**Rattus norvegicus Csf1r – Macrophage colony-stimulating factor 1 receptor [Q00495]**

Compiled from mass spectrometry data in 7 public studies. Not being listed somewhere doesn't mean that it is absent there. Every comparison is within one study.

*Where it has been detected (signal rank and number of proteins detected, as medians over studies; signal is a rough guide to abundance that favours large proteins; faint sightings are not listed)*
• cerebrospinal fluid: rank 140 of 480 (1 study)
• bronchoalveolar lavage fluid: rank 710 of 1100 (1 study)
• INS-1 832/13 cells: rank 1900 of 3200 (1 study)
• lateral septum: rank 2600 of 3800 (1 study)
• neurointermediate lobe of pituitary: rank 4200 of 7000 (1 study)
• NR8383 cells: rank 4200 of 6000 (1 study)

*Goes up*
• hippocampus of young (1.5-month-old) male rats | NHE6 knockout vs wild type | 3-fold (n=7)
• hippocampus of 8.5-month-old male rats | NHE6 knockout vs wild type | 3-fold (n=7)

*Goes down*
• rat alveolar macrophage NR8383 cells | iE-DAP (24 h) vs untreated | 2-fold (n=4)
• rat alveolar macrophage NR8383 cells | iE-DAP with CDX vs iE-DAP alone | 2.8-fold (n=4)